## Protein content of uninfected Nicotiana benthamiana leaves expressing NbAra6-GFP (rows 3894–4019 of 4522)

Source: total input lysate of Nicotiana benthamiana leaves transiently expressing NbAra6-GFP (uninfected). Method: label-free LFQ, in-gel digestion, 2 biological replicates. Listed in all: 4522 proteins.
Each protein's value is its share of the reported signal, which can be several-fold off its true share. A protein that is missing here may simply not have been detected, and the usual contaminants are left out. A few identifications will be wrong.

gene_or_accession	protein	share (ppm)	found_in
NbE03058953.1	methylmalonate-semialdehyde dehydrogenase [acylating], mitochondrial (XP_009781820.1)	2.4	1/2
NbD012527.1	calnexin homolog 1-like (XP_019234879.1)	2.4	1/2
NbD051082.1	uncharacterized protein LOC107822118 (XP_016504107.1)	2.4	1/2
NbD047034.1	protein TRIGALACTOSYLDIACYLGLYCEROL 2, chloroplastic (XP_019247000.1)	2.4	1/2
NbD032574.1	multifunctional methyltransferase subunit TRM112-like protein At1g22270 (XP_019263834.1)	2.4	1/2
NbD006535.1	Partial, hypothetical protein NitaMp147 (mitochondrion) (YP_173484.1)	2.4	1/2
NbE05065225.1	phosphatidylinositol 4-kinase alpha 1 (XP_019243459.1)	2.4	1/2
NbD011283.1	uncharacterized protein LOC109234567 isoform X1 (XP_019256144.1)	2.4	1/2
NbD037290.1	uncharacterized protein LOC104223027 (XP_009772681.1)	2.4	1/2
NbD041213.1	3-methyl-2-oxobutanoate hydroxymethyltransferase 1, mitochondrial-like (XP_019261259.1)	2.4	1/2
NbD024871.1	fasciclin-like arabinogalactan protein 7 (XP_019243528.1)	2.4	1/2
NbD004589.1	sulfite reductase (ACN23794.1)	2.4	1/2
NbE05065255.1	U2 small nuclear ribonucleoprotein B (XP_019247161.1)	2.4	1/2
NbD019894.1	protein NRT1/ PTR FAMILY 8.3-like (XP_016482143.1)	2.4	1/2
NbE44073505.1	protein decapping 5 (XP_019239087.1)	2.4	1/2
NbD034597.1	patatin-like protein 2 (XP_019259825.1)	2.4	2/2
NbD032409.1	translation initiation factor eIF-2B subunit beta-like isoform X1 (XP_016497102.1)	2.4	1/2
NbD016177.1	putative transferase At1g60990, chloroplastic isoform X1 (XP_019243258.1)	2.4	1/2
NbD005935.1	ras-related protein RABE1a-like (XP_016511591.1)	2.4	2/2
NbD033010.1	heterogeneous nuclear ribonucleoprotein Q-like isoform X1 (XP_016499365.1)	2.4	2/2
NbD046280.1	tyrosine--tRNA ligase 1, cytoplasmic (XP_019251190.1)	2.3	1/2
NbD008052.1	coatomer subunit gamma (XP_019259339.1)	2.3	1/2
NbD041041.1	probable U6 snRNA-associated Sm-like protein LSm4 isoform X1 (XP_016437389.1)	2.3	1/2
NbD000693.1	uncharacterized GPI-anchored protein At1g61900-like (XP_019253113.1)	2.3	1/2
NbD009130.1	uncharacterized protein LOC104089792 (XP_009593073.1)	2.3	1/2
NbE05068640.1	probable transcriptional regulatory protein At2g25830 isoform X1 (XP_009779164.1)	2.3	1/2
NbD034705.1	2-hydroxyisoflavanone dehydratase-like (XP_016442730.1)	2.3	1/2
NbD028055.1	tyramine N-feruloyltransferase 4/11-like (XP_019241076.1)	2.3	1/2
NbD017314.1	protein BOBBER 1-like (XP_016476427.1)	2.3	1/2
NbE44069292.1	3-dehydroquinate synthase, chloroplastic (XP_009789141.1)	2.3	1/2
NbD030620.1	14 kDa proline-rich protein DC2.15-like (XP_019234660.1)	2.3	1/2
NbD027798.1	uncharacterized protein LOC109227306 (XP_019247963.1)	2.3	1/2
NbE03057096.1	transmembrane protein 33 homolog (XP_009774612.1)	2.3	1/2
NbD015269.1	ubiquitin-conjugating enzyme E2 variant 1D-like (XP_019263169.1)	2.3	1/2
NbD040032.1	casein kinase II subunit alpha-like isoform X1 (XP_009788909.1)	2.3	1/2
NbD019109.1	2-hydroxyacyl-CoA lyase (XP_019266369.1)	2.3	1/2
NbD027373.1	GDSL esterase/lipase CPRD49-like (XP_016456263.1)	2.3	1/2
NbD050040.1	alpha-1,4 glucan phosphorylase L-1 isozyme, chloroplastic/amyloplastic (XP_019260179.1)	2.3	1/2
NbD010769.1	30S ribosomal protein S16-like isoform X1 (XP_016514622.1)	2.3	1/2
NbD026022.1	mitochondrial import inner membrane translocase subunit TIM22-4-like (XP_019262130.1)	2.3	1/2
NbD002817.1	beta-xylosidase/alpha-L-arabinofuranosidase 2-like (XP_016438839.1)	2.3	1/2
NbD042247.1	uncharacterized protein LOC109241828 (XP_019264188.1)	2.3	1/2
NbD009007.1	dolichyl-diphosphooligosaccharide--protein glycosyltransferase subunit 1B-like (XP_016502320.1)	2.3	1/2
NbD002532.1	histone H2AX-like (XP_016443159.1)	2.3	1/2
NbE05068670.1	probable nucleolar protein 5-2 (XP_016494209.1)	2.3	1/2
NbD009969.1	protein trichome birefringence-like 37 (XP_016485633.1)	2.3	1/2
NbD012104.1	probable 6-phosphogluconolactonase 4, chloroplastic (XP_019232298.1)	2.3	1/2
NbD024170.1	guanylate-binding protein 5-like (XP_016434060.1)	2.3	1/2
NbD004233.1	uncharacterized protein LOC107820362 (XP_016502112.1)	2.3	1/2
NbE03054971.1		2.2	1/2
NbD020164.1	uncharacterized protein LOC107777905 isoform X1 (XP_016453559.1)	2.2	1/2
NbE44070068.1	syntaxin-121-like (XP_016508498.1)	2.2	1/2
NbD037742.1	uncharacterized protein LOC109241901 (XP_019264271.1)	2.2	1/2
NbD005384.1	cleavage and polyadenylation specificity factor subunit 2 (XP_019250761.1)	2.2	1/2
NbD043068.1	CBS domain-containing protein CBSCBSPB3 isoform X1 (XP_019253262.1)	2.2	1/2
NbE05068856.1	Partial, RNA polymerase beta subunit (plastid) (NP_054486.2)	2.2	1/2
NbD007305.1	aspartyl protease family protein 2-like (XP_019252104.1)	2.2	1/2
NbD049528.1	uncharacterized protein LOC104238976 (XP_009791810.1)	2.2	1/2
NbD022653.1	probable glutathione S-transferase (XP_019250583.1)	2.2	1/2
NbD045527.1	protein SSUH2 homolog isoform X1 (XP_019263385.1)	2.2	1/2
NbE03059309.1	uncharacterized protein LOC107798940 (XP_016477454.1)	2.2	1/2
NbE03056853.1	probable inactive ATP-dependent zinc metalloprotease FTSHI 4, chloroplastic (XP_019226056.1)	2.2	1/2
NbD006718.1	probable pre-mRNA-splicing factor ATP-dependent RNA helicase DEAH2 (XP_016457062.1)	2.2	1/2
NbD016143.1	probable S-adenosylmethionine-dependent methyltransferase At5g38100 (XP_019258620.1)	2.2	1/2
NbE44070248.1	1-acyl-sn-glycerol-3-phosphate acyltransferase 1, chloroplastic (XP_019255670.1)	2.2	1/2
NbD023151.1	serine/arginine-rich splicing factor RS31-like isoform X1 (XP_016445014.1)	2.2	1/2
NbE05063886.1	patellin-3-like (XP_019238391.1)	2.2	1/2
NbD001336.1	coatomer subunit delta-like (XP_009782297.1)	2.2	1/2
NbD006632.1	60S ribosomal protein L15-like (XP_019247716.1)	2.2	1/2
NbD026995.1	acetyl-coenzyme A synthetase, chloroplastic/glyoxysomal-like (XP_019265381.1)	2.2	1/2
NbD050685.1	GDSL esterase/lipase 1-like isoform X1 (XP_019258467.1)	2.2	1/2
NbD042319.1	uncharacterized protein LOC109223891 (XP_019243910.1)	2.2	1/2
NbE03056466.1	cystathionine gamma-synthase 1, chloroplastic-like (XP_019230649.1)	2.2	1/2
NbD019066.1	protein EXORDIUM-like (XP_019226033.1)	2.2	1/2
NbD013284.1	uncharacterized protein LOC109224852 (XP_019244954.1)	2.2	1/2
NbD047982.1	ubiquitin carboxyl-terminal hydrolase 12-like (XP_019236987.1)	2.2	1/2
NbD047994.1	AP-4 complex subunit epsilon isoform X1 (XP_009781010.1)	2.2	1/2
NbE05066844.1	uncharacterized protein LOC107823766 (XP_016505957.1)	2.2	1/2
NbD016244.1		2.2	1/2
NbD018569.1	glutathione reductase, chloroplastic (XP_019245662.1)	2.2	1/2
NbD012457.1	probable ADP-ribosylation factor GTPase-activating protein AGD14 isoform X1 (XP_019229888.1)	2.2	1/2
NbE05063703.1	transcription factor TGA2.2-like (XP_019232089.1)	2.2	1/2
NbE05064146.1	protein YIPF1 homolog (XP_019245451.1)	2.2	1/2
NbD023842.1	annexin D2-like (XP_019249858.1)	2.2	1/2
NbD003293.1	iron-sulfur assembly protein IscA-like 2, mitochondrial (XP_016503625.1)	2.1	1/2
NbD018246.1	snakin-1 (XP_019230856.1)	2.1	1/2
NbD032740.1	pyruvate decarboxylase 1-like (XP_016492145.1)	2.1	1/2
NbD003707.1	probable phosphoribosylformylglycinamidine synthase, chloroplastic/mitochondrial (XP_016439977.1)	2.1	1/2
NbD040667.1	uncharacterized protein LOC109241309 (XP_019263580.1)	2.1	1/2
NbD004899.1	probable xyloglucan endotransglucosylase/hydrolase protein 8 (XP_016469224.1)	2.1	1/2
NbD043970.1	acetate/butyrate--CoA ligase AAE7, peroxisomal-like (XP_009791285.1)	2.1	1/2
NbD039345.1	eukaryotic translation initiation factor 3 subunit H-like (XP_019266250.1)	2.1	1/2
NbE05064280.1	octanoyltransferase-like isoform X1 (XP_019230423.1)	2.1	1/2
NbD023504.1	arginine--tRNA ligase, cytoplasmic-like isoform X1 (XP_019254558.1)	2.1	1/2
NbD019819.1	mannose-1-phosphate guanylyltransferase 1-like (XP_009797662.1)	2.1	1/2
NbD014050.1	uncharacterized protein LOC107808191 (XP_016488171.1)	2.1	1/2
NbD017483.1	60S ribosomal protein L10 (XP_019250516.1)	2.1	2/2
NbE03056305.1	Partial, glutelin type-B 2-like (XP_016462855.1)	2.1	1/2
NbD036956.1	ras-related protein RABA5c-like (XP_016497933.1)	2.1	1/2
NbD006045.1	serine carboxypeptidase-like 42 (XP_016495792.1)	2.1	1/2
NbD051172.1	desumoylating isopeptidase 1-like (XP_016503996.1)	2.1	1/2
NbE05067479.1	DNA gyrase subunit A, chloroplastic/mitochondrial (XP_019244136.1)	2.1	1/2
NbD007349.1	ubiquitin fusion degradation protein 1 homolog isoform X2 (XP_009624477.1)	2.1	1/2
NbD006289.1	cycloartenol-C-24-methyltransferase-like (XP_016503887.1)	2.1	1/2
NbD039548.1	cullin-associated NEDD8-dissociated protein 1 (XP_019264514.1)	2.1	1/2
NbE03053356.1	ATP sulfurylase 1, chloroplastic-like (XP_019253445.1)	2.1	1/2
NbD036612.1	acyl-coenzyme A oxidase 4, peroxisomal-like (XP_016445619.1)	2.1	1/2
NbD011178.1	accelerated cell death 11 (XP_019240756.1)	2.1	1/2
NbE03057557.1	glucose-6-phosphate/phosphate translocator 1, chloroplastic-like (XP_009601121.1)	2.1	1/2
NbE03053914.1	probable enoyl-CoA hydratase 1, peroxisomal (XP_019229961.1)	2.1	1/2
NbD003345.1	alpha-galactosidase-like (XP_016471264.1)	2.1	1/2
NbD016006.1	glutathione S-transferase L3-like isoform X1 (XP_009631738.1)	2.1	1/2
NbD045555.1	uncharacterized protein LOC109228545 (XP_019249213.1)	2.1	1/2
NbD052759.1	protein GDAP2 homolog isoform X1 (XP_019225809.1)	2.1	1/2
NbD015755.1	signal recognition particle subunit SRP72-like (XP_019233355.1)	2.1	1/2
NbD042715.1	protein DETOXIFICATION 16-like (XP_019244203.1)	2.1	1/2
NbD029990.1	protein disulfide-isomerase 5-1-like (XP_016508843.1)	2	1/2
NbE03058204.1	vesicle-associated protein 4-1-like (XP_019237971.1)	2	1/2
NbE03053760.1	transcription factor Pur-alpha 1-like isoform X1 (XP_016471844.1)	2	1/2
NbD001786.1	cinnamoyl-CoA reductase 2-like (XP_016493616.1)	2	1/2
NbE03061162.1	acyl-CoA-binding domain-containing protein 4 (XP_009795858.1)	2	1/2
NbE05067560.1	pyrophosphate-energized membrane proton pump 2 isoform X1 (XP_009763472.1)	2	1/2
NbD028572.1	26S protease regulatory subunit 6A homolog (XP_016483196.1)	2	1/2
NbD050960.1	glycine-rich RNA-binding protein 2, mitochondrial-like (XP_009776389.1)	2	1/2
NbE44073793.1	protein NLRC3 (XP_019264383.1)	2	1/2
NbD040814.1	endoglucanase 8-like (XP_019259668.1)	2	1/2